**API5 Apoptosis inhibitor 5 in Sus scrofa [F1SHH7]**

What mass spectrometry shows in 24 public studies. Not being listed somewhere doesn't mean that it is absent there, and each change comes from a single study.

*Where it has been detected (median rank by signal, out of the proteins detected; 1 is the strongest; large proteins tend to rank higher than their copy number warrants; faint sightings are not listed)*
peripheral blood mononuclear cells; rank 420 of 2800 (1 study)
pituitary gland; rank 680 of 6400 (1 study)
pancreatic ductal organoids; rank 850 of 8300 (1 study)
IPEC-J2 cells (Sus scrofa with Salmonella enterica); rank 650 of 2100 (1 study)
small intestine submucosa; rank 520 of 1300 (1 study)
airway leukocytes; rank 710 of 2400 (1 study)
lung; rank 990 of 4600 (1 study)
jejunum (Sus scrofa domesticus with Porcine epidemic diarrhea virus); rank 520 of 1300 (1 study)
pancreas; rank 1200 of 6500 (2 studies, 1100 to 1300)
longissimus dorsi muscle; rank 1100 of 5100 (1 study)
jejunum; rank 580 of 1300 (1 study)
endometrium; rank 1200 of 5100 (1 study)
lung lower lobe; rank 970 of 3200 (1 study)
lung upper lobe; rank 940 of 2900 (1 study)
liver; rank 1300 of 5600 (1 study)
lung; rank 880 of 2400 (1 study)
anterior pituitary cells; rank 1500 of 6400 (1 study)
stomach fundus; rank 940 of 2400 (1 study)
right atrium; rank 1400 of 5200 (1 study)
left atrium; rank 1500 of 5200 (1 study)
jejunum; rank 1200 of 3500 (1 study)
right ventricle; rank 1600 of 5000 (1 study)
IPEC-J2 cells; rank 1000 of 2000 (1 study)
left ventricle; rank 1600 of 5000 (1 study)
granulosa cells; rank 1400 of 3700 (2 studies, 1400 to 1500)
breast; rank 1200 of 2200 (1 study)
heart left ventricle; rank 1600 of 3500 (1 study)
cerebral cortex; rank 1900 of 4600 (1 study)
kidney; rank 1700 of 3300 (1 study)
cecum; rank 1800 of 3500 (1 study)
skeletal muscle; rank 1700 of 3000 (1 study)
ileum; rank 2100 of 3300 (1 study)
distal colon; rank 2200 of 3200 (1 study)
duodenum; rank 2300 of 3500 (1 study)
caudate nucleus; rank 3400 of 5100 (1 study)

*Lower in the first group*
longissimus dorsi muscle of large-body Lijiang pigs; 6 months vs 0 months old, large-body Lijiang pigs: 2.5-fold (n=3)
longissimus dorsi muscle of small-body Lijiang pigs; 6 months vs 0 months old, small-body Lijiang pigs: 2.1-fold (n=3)